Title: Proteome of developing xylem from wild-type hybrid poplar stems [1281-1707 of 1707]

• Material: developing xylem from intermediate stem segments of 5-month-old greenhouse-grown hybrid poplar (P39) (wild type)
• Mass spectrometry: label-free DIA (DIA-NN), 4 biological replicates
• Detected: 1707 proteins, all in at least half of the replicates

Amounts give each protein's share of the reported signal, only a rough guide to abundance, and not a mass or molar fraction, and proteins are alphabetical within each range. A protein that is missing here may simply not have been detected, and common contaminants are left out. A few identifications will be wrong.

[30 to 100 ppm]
• ENTH domain-containing protein (D5086_0000001910)
• protein-serine/threonine phosphatase (D5086_0000003220)
• ubiquitinyl hydrolase 1 (D5086_0000003690)
• COP9 signalosome complex subunit 6 (D5086_0000004860)
• histidinol dehydrogenase (D5086_0000005450)
• Phospholipase/carboxylesterase family protein (D5086_0000007230)
• EH domain-containing protein 1-like (D5086_0000007290)
• Actin-depolymerizing factor 6 family protein (D5086_0000007540)
• 60S ribosomal protein L18a (D5086_0000009130)
• Cysteine synthase (D5086_0000012240)
• protein-serine/threonine phosphatase (D5086_0000014430)
• Protein argonaute 1-like (D5086_0000015070)
• Adenylosuccinate lyase (D5086_0000015490)
• Serine/threonine-protein phosphatase (D5086_0000015760)
• mannose-1-phosphate guanylyltransferase (D5086_0000015860)
• Putative acetyltransferase NATA1-like (D5086_0000018020)
• K Homology domain-containing protein (D5086_0000018480)
• 60S ribosomal protein L44-like (D5086_0000020280)
• Pyridoxamine 5'-phosphate oxidase family protein (D5086_0000020360)
• GBF-interacting protein 1 N-terminal domain-containing protein (D5086_0000021050)
• Biotin carboxyl carrier protein of acetyl-CoA carboxylase (D5086_0000022230)
• IAA-amino acid hydrolase (D5086_0000024320)
• Betaine-aldehyde dehydrogenase family protein (D5086_0000026230)
• Microtubule-associated protein RP/EB family member 1B (D5086_0000026880)
• Acyl-activating enzyme 17 family protein (D5086_0000027400)
• Isochorismatase hydrolase family protein (D5086_0000033460)
• TATA element modulatory factor 1 TATA binding domain-containing protein (D5086_0000033490)
• Macrophage migration inhibitory factor family protein (D5086_0000035840)
• Heat shock protein 90-1-like (D5086_0000037050)
• OTU-like cysteine protease family protein (D5086_0000042050)
• AAA+ ATPase domain-containing protein (D5086_0000042310)
• Vacuolar protein sorting-associated protein 51 homolog (D5086_0000043150)
• Protein kinase domain-containing protein (D5086_0000043650)
• inorganic diphosphatase (D5086_0000044220)
• Exocyst complex component SEC10-like (D5086_0000045610)
• Uncharacterized protein (D5086_0000045980)
• Cyclic nucleotide-binding domain-containing family protein (D5086_0000046180)
• Anion-transporting ATPase-like domain-containing protein (D5086_0000046580)
• Arginase family protein (D5086_0000047420)
• Methionine aminopeptidase (D5086_0000047460)
• Ribosomal protein L15 (D5086_0000047950)
• Calcium-dependent protein kinase 1 (D5086_0000048620)
• Cupin family protein (D5086_0000051540)
• Amine oxidase domain-containing protein (D5086_0000052710)
• Ectonucleotide pyrophosphatase/phosphodiesterase family member 3-like (D5086_0000052740)
• NADH:flavin oxidoreductase/NADH oxidase N-terminal domain-containing protein (D5086_0000053370)
• Tubulin-tyrosine ligase family protein (D5086_0000053450)
• DUF985 domain-containing protein (D5086_0000053610)
• beta-ketoacyl-[acyl-carrier-protein] synthase I (D5086_0000053770)
• thioredoxin-dependent peroxiredoxin (D5086_0000053820)
• Translin family protein (D5086_0000054690)
• C2H2-type domain-containing protein (D5086_0000055540)
• Macrophage migration inhibitory factor family protein (D5086_0000056500)
• Laccase family protein (D5086_0000057060)
• Tubulin beta chain (D5086_0000057250)
• uracil phosphoribosyltransferase (D5086_0000057580)
• Phosphoglycerate mutase-like protein 1 isoform X1 (D5086_0000057840)
• inorganic diphosphatase (D5086_0000057920)
• Splicing factor 3B subunit 1-like (D5086_0000058290)
• phosphoribosylaminoimidazolesuccinocarboxamide synthase (D5086_0000058320)
• Malate dehydrogenase (D5086_0000059380)
• 60S ribosomal protein L14-1-like (D5086_0000059500)
• MI domain-containing protein (D5086_0000062810)
• Inositol-1-monophosphatase (D5086_0000063920)
• lipoyl(octanoyl) transferase (D5086_0000065050)
• formate--tetrahydrofolate ligase (D5086_0000065290)
• Alpha-mannosidase (D5086_0000065960)
• 60S ribosomal protein L13a-4-like (D5086_0000066340)
• protein-serine/threonine phosphatase (D5086_0000068130)
• adenine phosphoribosyltransferase (D5086_0000069030)
• Clathrin assembly family protein (D5086_0000069110)
• CUE domain-containing protein (D5086_0000069840)
• Calcium-binding EF hand family protein (D5086_0000072280)
• beta-ketoacyl-[acyl-carrier-protein] synthase I (D5086_0000072990)
• EKC/KEOPS complex subunit Tprkb (D5086_0000073680)
• Pyridoxal phosphate homeostasis protein (D5086_0000074510)
• TPR repeat-containing thioredoxin TDX (D5086_0000075110)
• TPX2 C-terminal domain-containing protein (D5086_0000076800)
• Purple acid phosphatase (D5086_0000077020)
• Shikimate dehydrogenase (D5086_0000079340)
• Protein phosphatase 1 regulatory subunit pprA-like (D5086_0000080580)
• Heat shock protein 70 (D5086_0000082640)
• WD-40 repeat family protein (D5086_0000084080)
• glutathione transferase (D5086_0000085810)
• Vacuolar protein sorting-associated protein 52 A (D5086_0000088730)
• Insulin-degrading enzyme-like 1, peroxisomal (D5086_0000090520)
• galactinol--sucrose galactosyltransferase (D5086_0000090740)
• TOM1-like protein 2 isoform X2 (D5086_0000092180)
• Myosin-12 (D5086_0000094400)
• Arginine N-methyltransferase family protein (D5086_0000095470)
• Nudix hydrolase 19, chloroplastic-like (D5086_0000097610)
• Putative inactive receptor kinase (D5086_0000097760)
• Peptidyl-prolyl cis-trans isomerase (D5086_0000099300)
• Synptobrevin-related family protein (D5086_0000100090)
• Nudix hydrolase 3 (D5086_0000100710)
• Metallo-beta-lactamase domain-containing protein (D5086_0000102910)
• Dynamin-related protein 3A-like isoform X1 (D5086_0000103490)
• UDP-arabinopyranose mutase (D5086_0000104950)
• Alpha-1,4 glucan phosphorylase (D5086_0000105360)
• V-type proton ATPase subunit C (D5086_0000106070)
• Uncharacterized protein (D5086_0000107670)
• SWIB complex BAF60b domain-containing family protein (D5086_0000108050)
• Proteasome-associated protein ECM29-like isoform X1 (D5086_0000108660)
• Transcription initiation factor TFIID subunit 15b-like (D5086_0000109350)
• Nuclear-pore anchor (D5086_0000110640)
• Isocitrate dehydrogenase (D5086_0000110680)
• Soluble NSF attachment family protein (D5086_0000111120)
• Biotin/lipoyl attachment domain-containing family protein (D5086_0000111220)
• Clathrin heavy chain (D5086_0000111570)
• GDSL-motif lipase/hydrolase family protein (D5086_0000111810)
• 4-hydroxy-tetrahydrodipicolinate reductase (D5086_0000113330)
• Deoxyuridine 5'-triphosphate nucleotidohydrolase (D5086_0000114260)
• Heterogeneous nuclear ribonucleoprotein 1-like (D5086_0000114460)
• phosphoglucomutase (alpha-D-glucose-1,6-bisphosphate-dependent) (D5086_0000115280)
• Casein kinase I isoform delta-like (D5086_0000118500)
• HECT-type E3 ubiquitin transferase (D5086_0000119580)
• Cell division family protein (D5086_0000120060)
• aspartate carbamoyltransferase (D5086_0000120280)
• Microtubule associated family protein (D5086_0000120340)
• Nucleolin family protein (D5086_0000121330)
• Splicing factor 3A subunit 1 (D5086_0000121430)
• SKP1-like protein (D5086_0000121450)
• Acetolactate synthase (D5086_0000122890)
• Protein-L-isoaspartate O-methyltransferase (D5086_0000123780)
• Calcineurin-like phosphoesterase domain-containing protein (D5086_0000124770)
• DNA-binding family protein (D5086_0000124890)
• 5'-deoxynucleotidase (D5086_0000128940)
• BAT2 domain-containing protein 1 (D5086_0000133900)
• 5'-methylthioadenosine/S-adenosylhomocysteine nucleosidase 1-like isoform X1 (D5086_0000135520)
• Protein arginine N-methyltransferase (D5086_0000137760)
• Remorin family protein (D5086_0000141750)
• Cytochrome P450 family protein (D5086_0000142080)
• Mevalonate kinase (D5086_0000145620)
• UPF0613 protein PB24D3.06c (D5086_0000146320)
• Putative clathrin assembly protein (D5086_0000147340)
• Proteasome subunit beta (D5086_0000149970)
• Tetratricopeptide repeat-containing family protein (D5086_0000150140)
• Thioredoxin-like fold domain-containing protein (D5086_0000152200)
• DNA/RNA-binding protein Alba-like domain-containing protein (D5086_0000152210)
• FYVE-type domain-containing protein (D5086_0000152350)
• Isoflavone reductase family protein (D5086_0000153580)
• Ribosomal protein 1 (D5086_0000156410)
• fructose-bisphosphatase (D5086_0000156620)
• ubiquitinyl hydrolase 1 (D5086_0000156630)
• Acetate/butyrate--CoA ligase AAE7, peroxisomal-like (D5086_0000158560)
• RRM domain-containing protein (D5086_0000158710)
• Ubiquitin carboxyl-terminal hydrolase (D5086_0000162320)
• Splicing factor U2af large subunit (D5086_0000164480)
• Succinate dehydrogenase [ubiquinone] flavoprotein subunit, mitochondrial (D5086_0000164660)
• Large ribosomal subunit protein uL2 C-terminal domain-containing protein (D5086_0000165800)
• Kinesin motor domain-containing protein (D5086_0000166020)
• 3-hydroxyisobutyryl-CoA hydrolase (D5086_0000166790)
• Importin-alpha re-exporter family protein (D5086_0000166910)
• Trafficking protein particle complex subunit (D5086_0000169250)
• Glycosyl transferase family 20 family protein (D5086_0000173190)
• Putative plasma membrane intrinsic protein (D5086_0000174940)
• pyridoxal kinase (D5086_0000178290)
• Eukaryotic translation initiation factor 3 subunit M (D5086_0000181910)
• Protein SGT1 homolog (D5086_0000187680)
• 60S ribosomal protein L35 (D5086_0000190110)
• CN hydrolase domain-containing protein (D5086_0000190890)
• Late embryogenesis abundant protein LEA-2 subgroup domain-containing protein (D5086_0000191360)
• CXXC motif containing zinc binding protein (D5086_0000191760)
• DUF810 domain-containing protein (D5086_0000192150)
• Ras-related protein RABA2a-like (D5086_0000193260)
• UspA domain-containing protein (D5086_0000194390)
• Ubiquitin-fold modifier-conjugating enzyme 1 (D5086_0000196350)
• Protein CLP1 homolog (D5086_0000198490)
• N-acyl-aliphatic-L-amino acid amidohydrolase (D5086_0000201880)
• SEC1 family transport protein SLY1-like (D5086_0000202180)
• ISOCITRATE DEHYDROGENASE SUBUNIT 2 family protein (D5086_0000202190)
• Molybdopterin biosynthesis protein CNX1 (D5086_0000202930)
• DNA-binding family protein (D5086_0000205050)
• Translationally-controlled tumor protein-like (D5086_0000206470)
• Heat shock 70 kDa protein 17-like (D5086_0000207380)
• Xylose isomerase (D5086_0000208310)
• T-complex protein 1 subunit epsilon (D5086_0000209200)
• Oxalate--CoA ligase-like (D5086_0000211250)
• 40S ribosomal protein S12 (D5086_0000213820)
• DNA replication licensing factor MCM5 (D5086_0000214460)
• Nucleoid-associated protein (D5086_0000214960)
• GDP-L-fucose synthase (D5086_0000215250)
• Serine-threonine kinase receptor-associated protein-like (D5086_0000218220)
• RRM domain-containing protein (D5086_0000220940)
• Uncharacterized protein (D5086_0000227090)
• Tubulin alpha chain (D5086_0000229140)
• Protein pleiotropic regulatory locus 1-like isoform X1 (D5086_0000232860)
• Acyl-coenzyme A oxidase 4, peroxisomal-like (D5086_0000236160)
• Enhancer of mRNA-decapping protein 4 (D5086_0000237090)
• Signal recognition particle subunit SRP68 (D5086_0000237500)
• Proton pump-interactor 1-like (D5086_0000241090)
• RUBISCO SUBUNIT BINDING-protein ALPHA SUBUNIT (D5086_0000243730)
• Serine/threonine-protein phosphatase 6 regulatory subunit 3 isoform X1 (D5086_0000243870)
• XYLEM CYSTEINE PEPTIDASE 1 family protein (D5086_0000244230)
• Calcium-dependent/calmodulin-independent protein kinase (D5086_0000244260)
• Homoserine kinase (D5086_0000244290)
• Homoserine dehydrogenase (D5086_0000245070)
• 26S proteasome regulatory subunit family protein (D5086_0000245670)
• Putative ADP-ribosylation factor GTPase-activating protein AGD8 (D5086_0000246300)
• Ras-related protein RABH1b-like isoform X1 (D5086_0000246760)
• 26S protease regulatory subunit 7 family protein (D5086_0000247920)
• Pectinesterase (D5086_0000247980)
• W2 domain-containing protein (D5086_0000249770)
• Dehydroascorbate reductase (D5086_0000250000)
• Hydroxyproline-rich glycoprotein (D5086_0000252290)
• PB1 domain-containing protein (D5086_0000252490)
• PITH domain-containing protein (D5086_0000254680)
• Glycine-rich RNA-binding protein (D5086_0000255110)
• Aspartokinase (D5086_0000257010)
• Pyruvate dehydrogenase E1 component subunit alpha (D5086_0000258050)
• Protein DCL, chloroplastic-like (D5086_0000258310)
• 5-oxoprolinase (D5086_0000259170)
• THO complex subunit 4D-like (D5086_0000259470)
• Protein kinase domain-containing protein (D5086_0000259540)
• Sucrose-phosphatase (D5086_0000260310)
• Kinesin motor family protein (D5086_0000260760)
• Acireductone dioxygenase (D5086_0000264850)
• DUF3700 domain-containing protein (D5086_0000264940)
• Peptidase S9 prolyl oligopeptidase catalytic domain-containing protein (D5086_0000265120)
• acid phosphatase (D5086_0000268600)
• SULFITE OXIDASE family protein (D5086_0000271250)
• V-type proton ATPase subunit D-like (D5086_0000271340)
• Asparagine synthetase [glutamine-hydrolyzing] (D5086_0000274340)
• glutamate synthase (NADH) (D5086_0000274950)
• CS domain-containing protein (D5086_0000275160)
• 26S proteasome non-ATPase regulatory subunit 12-like A-like (D5086_0000279850)
• TOM1-like protein 2 (D5086_0000282150)
• Enoyl reductase (ER) domain-containing protein (D5086_0000283490)
• Epidermal growth factor receptor substrate 15-like 1 isoform X1 (D5086_0000285850)
• Plasminogen activator inhibitor 1 RNA-binding protein-like (D5086_0000286910)
• Protein mago nashi-like (D5086_0000286930)
• CCR4-NOT transcription complex subunit 1-like (D5086_0000287340)
• PCI domain-containing protein (D5086_0000292590)
• Stress-response A/B barrel domain-containing protein (D5086_0000293410)
• Protein kinase domain-containing protein (D5086_0000294340)
• Ribosomal protein eL8/eL30/eS12/Gadd45 domain-containing protein (D5086_0000297450)
• tRNA (Cytosine(34)-C(5))-methyltransferase (D5086_0000298060)
• Ribonucloprotein (D5086_0000298790)
• Prefoldin subunit 4 (D5086_0000302350)
• EF-hand domain-containing protein (D5086_0000302470)
• 3,4-dihydroxy-2-butanone kinase (D5086_0000304700)
• Carboxypeptidase (D5086_0000307200)
• Coiled-coil domain-containing protein SCD2-like (D5086_0000307210)
• Pantothenate kinase 2 (D5086_0000309260)
• 1-deoxy-D-xylulose-5-phosphate reductoisomerase (D5086_0000309300)
• 40S ribosomal protein S7 (D5086_0000310410)
• Serine-rich family protein (D5086_0000313520)
• RRM domain-containing protein (D5086_0000315440)
• Myosin heavy chain-related family protein (D5086_0000317090)
• Translation machinery-associated protein 22 (D5086_0000318060)
• UDP-glucose:glycoprotein glucosyltransferase isoform X1 (D5086_0000318650)
• Nuclear pore complex protein NUP50B (D5086_0000319870)
• Transducin family protein (D5086_0000320170)
• phosphoribosylformylglycinamidine cyclo-ligase (D5086_0000325310)
• Clustered mitochondria protein homolog (D5086_0000327550)
• mannan endo-1,4-beta-mannosidase (D5086_0000328260)
• Oxidoreductase family protein (D5086_0000329390)
• U6 snRNA-associated Sm-like protein LSm8 (LSM8)
• Cytosolic Fe-S cluster assembly factor NBP35 (NBP35)
• Superoxide dismutase (sod-1)

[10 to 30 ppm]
• GBF-interacting protein 1 N-terminal domain-containing protein (D5086_0000000500)
• indole-3-glycerol-phosphate synthase (D5086_0000000600)
• Putative apyrase family protein (D5086_0000004680)
• Plant intracellular Ras-group-related LRR protein 6 (D5086_0000006970)
• Conserved oligomeric Golgi complex subunit 5 (D5086_0000009190)
• Putative nucleolar protein 5-2 (D5086_0000012390)
• Putative aquaporin PIP2-5 (D5086_0000017790)
• RRM domain-containing protein (D5086_0000020120)
• Katanin p80 WD40 repeat-containing subunit B1 homolog (D5086_0000020640)
• Vacuolar protein sorting-associated protein 29 (D5086_0000021120)
• Fasciclin-like AGP 15 family protein (D5086_0000023130)
• Transmembrane 9 superfamily member (D5086_0000023970)
• Serine/threonine-protein phosphatase (D5086_0000026430)
• Putative aldehyde dehydrogenase (D5086_0000026770)
• NAP1-related protein 2-like (D5086_0000026900)
• Protein-lysine N-methyltransferase D5086_0000026920 (D5086_0000026920)
• NADH:flavin oxidoreductase/NADH oxidase N-terminal domain-containing protein (D5086_0000030540)
• Magnesium-dependent phosphatase 1-like (D5086_0000031260)
• RanBD1 domain-containing protein (D5086_0000033780)
• Kinesin-4-like (D5086_0000042750)
• CTP synthase (D5086_0000042910)
• DnaJ protein ERDJ3B (D5086_0000042970)
• Beta-galactosidase (D5086_0000053240)
• Malate dehydrogenase (D5086_0000057960)
• RRM domain-containing protein (D5086_0000059720)
• Serine/threonine protein phosphatase 2A regulatory subunit (D5086_0000060690)
• Actin-related family protein (D5086_0000061550)
• Chaperone protein ClpB3, chloroplastic-like (D5086_0000063780)
• ATP-dependent Clp protease proteolytic subunit (D5086_0000064380)
• Glutaredoxin S12 (D5086_0000067230)
• Tudor domain-containing protein (D5086_0000068500)
• DNA/RNA-binding protein Alba-like domain-containing protein (D5086_0000069370)
• Cysteine synthase (D5086_0000070360)
• Phosphoinositide phosphatase SAC9 (D5086_0000070410)
• Serine/threonine-protein phosphatase 2A activator (D5086_0000070850)
• Acetyltransferase-related family protein (D5086_0000072770)
• Mitochondrial glycoprotein (D5086_0000076190)
• GDSL esterase/lipase (D5086_0000079570)
• Protein kinase domain-containing protein (D5086_0000082790)
• PCI domain-containing protein (D5086_0000082810)
• Protein argonaute 4-like (D5086_0000088640)
• DEAD box protein P68 (D5086_0000096580)
• Phospholipase/carboxylesterase/thioesterase domain-containing protein (D5086_0000097630)
• Putative ADP-ribosylation factor GTPase-activating protein AGD14 (D5086_0000097930)
• Glucose-6-phosphate 1-dehydrogenase (D5086_0000099340)
• Eukaryotic translation initiation factor 2B family protein (D5086_0000101900)
• Laccase-12-like (D5086_0000111250)
• Hydroxyproline-rich glycoprotein (D5086_0000118060)
• dihydrolipoyllysine-residue succinyltransferase (D5086_0000120300)
• Malate synthase (D5086_0000123330)
• C2 domain-containing family protein (D5086_0000124740)
• Malic enzyme (D5086_0000124760)
• Ubiquitin-conjugating enzyme E2-21 kDa 3 family protein (D5086_0000125170)
• Putative polygalacturonase isoform X1 (D5086_0000125290)
• Putative ADP-ribosylation factor GTPase-activating protein AGD5 isoform X2 (D5086_0000131380)
• UspA domain-containing protein (D5086_0000131580)
• D-3-phosphoglycerate dehydrogenase (D5086_0000132950)
• ACT domain-containing protein (D5086_0000139520)
• 40S ribosomal protein S20 (D5086_0000142780)
• Vesicle-associated membrane protein 722-like (D5086_0000143390)
• Sucrose nonfermenting 4-like protein (D5086_0000145300)
• Glycoside hydrolase family 2 family protein (D5086_0000145380)
• Ubiquitin-40S ribosomal protein S27a (D5086_0000147770)
• beta-galactosidase (D5086_0000147930)
• Protein phosphatase methylesterase 1 (D5086_0000149760)
• TPX2 C-terminal domain-containing protein (D5086_0000150620)
• High mobility group B protein 3-like (D5086_0000151450)
• Large proline-rich protein BAG6-like isoform X1 (D5086_0000151870)
• WAT1-related protein (D5086_0000153140)
• GTP-binding protein SAR1A (D5086_0000158530)
• Chaperonin family protein (D5086_0000158900)
• glutathione transferase (D5086_0000160050)
• Regulator of nonsense transcripts 1-like (D5086_0000162760)
• NAD(P)H dehydrogenase (quinone) (D5086_0000164380)
• Malate dehydrogenase (D5086_0000166160)
• BAG family molecular chaperone regulator 4-like (D5086_0000168850)
• Polyadenylate-binding protein 1-like (D5086_0000174190)
• GMP synthase [glutamine-hydrolyzing] (D5086_0000174970)
• Glutamate--cysteine ligase, chloroplastic (D5086_0000175080)
• UBX domain-containing family protein (D5086_0000175470)
• Protein IQ-DOMAIN 31-like (D5086_0000178770)
• glucan endo-1,3-beta-D-glucosidase (D5086_0000179470)
• NAP1-related protein 2-like (D5086_0000180010)
• Small glutamine-rich tetratricopeptide repeat-containing protein alpha (D5086_0000180700)
• Ubiquitin domain-containing protein DSK2a-like (D5086_0000185840)
• Transmembrane 9 superfamily member (D5086_0000188000)
• Acetyltransferase component of pyruvate dehydrogenase complex (D5086_0000188880)
• Ferredoxin-related family protein (D5086_0000190720)
• Serine/threonine-protein kinase 38 isoform X1 (D5086_0000191040)
• Vacuolar processing enzyme a (D5086_0000191710)
• GH10 domain-containing protein (D5086_0000195920)
• Serine/threonine-protein phosphatase 2A activator (D5086_0000197100)
• Pattern formation protein EMB30 (D5086_0000198660)
• Calreticulin (D5086_0000199980)
• Brefeldin A-inhibited guanine nucleotide-exchange protein 1-like (D5086_0000201810)
• glutathione transferase (D5086_0000207490)
• Cystathionine beta-lyase, chloroplastic (D5086_0000208600)
• Actin-related protein 3 (D5086_0000209180)
• Protein kinase domain-containing protein (D5086_0000216400)
• Calcyclin-binding protein (D5086_0000222150)
• Subtilisin-like protease SBT1.7 (D5086_0000224300)
• coproporphyrinogen oxidase (D5086_0000224800)
• Elongation factor G, mitochondrial (D5086_0000226790)
• Protein PIR (D5086_0000229540)
• PPM-type phosphatase domain-containing protein (D5086_0000239290)
• Exportin1 family protein (D5086_0000243040)
• Damage-control phosphatase ARMT1-like metal-binding domain-containing protein (D5086_0000244220)
• Bifunctional dihydrofolate reductase-thymidylate synthase (D5086_0000251130)
• methylmalonate-semialdehyde dehydrogenase (CoA acylating) (D5086_0000255420)
• Exostosin family protein (D5086_0000256190)
• Pro-apoptotic serine protease NMA111 (D5086_0000259360)
• Cullin family protein (D5086_0000264090)
• 65-kDa microtubule-associated protein 8-like isoform X1 (D5086_0000269500)
• Patellin-4 (D5086_0000272500)
• NEDD8-activating enzyme E1 catalytic subunit (D5086_0000272640)
• Alpha-galactosidase (D5086_0000279310)
• Ubiquitin carboxyl-terminal hydrolase (D5086_0000283820)
• Vacuolar protein sorting-associated protein 54, chloroplastic-like (D5086_0000283920)
• Ubiquitin family protein (D5086_0000286290)
• TF-B3 domain-containing protein (D5086_0000289940)
• AUGMIN subunit 7 (D5086_0000292820)
• Stress-response A/B barrel domain-containing protein (D5086_0000293420)
• UDP-arabinopyranose mutase (D5086_0000293750)
• Nuclear transport factor 2 family protein (D5086_0000293830)
• Ankyrin repeat family protein (D5086_0000294100)
• Tyrosinase copper-binding domain-containing protein (D5086_0000296730)
• Alanine:glyoxylate aminotransferase 2 family protein (D5086_0000297370)
• Apoptotic chromatin condensation inducer in the nucleus-like isoform X1 (D5086_0000297460)
• Calcineurin-like phosphoesterase domain-containing protein (D5086_0000300640)
• NAC-A/B domain-containing protein (D5086_0000301630)
• Caffeic acid 3-O-methytransferase (D5086_0000301650)
• Ankyrin repeat family protein (D5086_0000302330)
• NPL4-like protein 1 (D5086_0000303230)
• (-)-isopiperitenol/(-)-carveol dehydrogenase, mitochondrial-like (D5086_0000307180)
• Tetratricopeptide repeat protein 28-like (D5086_0000309360)
• Transportin-3-like (D5086_0000309830)
• Aquaporin TIP1-1-like (D5086_0000310240)
• SNF7 family protein (D5086_0000310950)
• RING-type E3 ubiquitin transferase (D5086_0000316330)
• Phenylalanine ammonia-lyase (D5086_0000317420)
• Transport protein SEC13 (D5086_0000321940)
• Ribulose bisphosphate carboxylase large chain (rbcL)

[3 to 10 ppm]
• Fe2OG dioxygenase domain-containing protein (D5086_0000001380)
• Exocyst complex component Sec8 (D5086_0000012030)
• DUF4005 domain-containing protein (D5086_0000026810)
• Geranylgeranyl pyrophosphate synthase family protein (D5086_0000039270)
• Uncharacterized protein (D5086_0000090290)
• Osmotin-like protein (D5086_0000094100)
• SH3 domain-containing protein 3 (D5086_0000097320)
• Cytochrome c domain-containing protein (D5086_0000116620)
• HAUS augmin-like complex subunit 6 N-terminal domain-containing protein (D5086_0000128270)
• BSD domain-containing protein 1-like isoform X1 (D5086_0000146570)
• RRM domain-containing protein (D5086_0000164620)
• Uridine kinase (D5086_0000192630)
• phosphoribosylamine--glycine ligase (D5086_0000193340)
• Argininosuccinate lyase (D5086_0000196450)
• Putative SNARE family protein (D5086_0000214610)
• Protein HGV2-like (D5086_0000258550)
• Alpha,alpha-trehalose-phosphate synthase (D5086_0000263090)
• UBX domain-containing protein (D5086_0000263620)
• Eukaryotic translation initiation factor 2 subunit beta-like isoform X1 (D5086_0000304030)
• Peroxisomal membrane protein PEX14 (D5086_0000309310)
• Vesicle-associated membrane protein 727 (D5086_0000310880)
• Serine/threonine-protein phosphatase 2A 55 kDa regulatory subunit B (D5086_0000318260)
• Vacuolar protein sorting-associated protein 51 homolog (D5086_0000325480)

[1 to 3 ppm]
• glucan endo-1,3-beta-D-glucosidase (D5086_0000036560)
• Methyl-CpG-binding domain-containing protein 11-like (D5086_0000203960)